# At4g28480, DNAJ heat shock family protein in Arabidopsis thaliana [AT4G28480]

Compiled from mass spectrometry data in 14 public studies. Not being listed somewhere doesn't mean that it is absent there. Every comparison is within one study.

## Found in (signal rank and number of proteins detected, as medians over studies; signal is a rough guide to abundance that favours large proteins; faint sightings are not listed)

* mature pollen [no. 1400 of 3700 (1 study)]
* root [no. 2700 of 6600 (3 studies, 1300 to 3200)]
* seed [no. 3000 of 7800 (1 study)]
* leaf [no. 2200 of 3700 (3 studies, 1300 to 2700)]
* seedling [no. 4000 of 6800 (1 study)]

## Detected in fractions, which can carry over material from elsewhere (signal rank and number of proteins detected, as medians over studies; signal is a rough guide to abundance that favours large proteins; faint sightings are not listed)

* seed, monosomes [no. 1600 of 6300 (1 study)]

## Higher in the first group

* Cvi-0 vs Col-0, imbibed seeds, polysomal fraction [seeds of Arabidopsis thaliana accession Cvi-0 vs seeds of Arabidopsis thaliana accession Col-0]: 2.6× (n=3)

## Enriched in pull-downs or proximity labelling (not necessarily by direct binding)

* FLAG-tagged wild-type HSP70-1 pull-down vs untagged control [anti-FLAG pull-downs from roots of Arabidopsis thaliana fei1fei2 seedlings]: quantified only in HSP70-1 WT bait (n=6)
* 3HA-FBW2 pull-down in ago1-27 mutant vs Col-0 control [anti-HA immunoprecipitates from Arabidopsis thaliana seedlings]: quantified only in FBW2 in ago1-27 (n=4)
* AHA-labelled click enrichment vs no-AHA control [click-enriched newly synthesized proteins from Arabidopsis thaliana seedlings]: 3.7× (n=4)
* TurboID-ROP6 pull-down vs TurboID-YFP alone, both IAA-treated [streptavidin pull-downs from 7-day-old Arabidopsis thaliana seedlings expressing TurboID-Venus-ROP6 vs streptavidin pull-downs from 7-day-old Arabidopsis thaliana seedlings expressing TurboID-YFP]: 2.7× (n=3)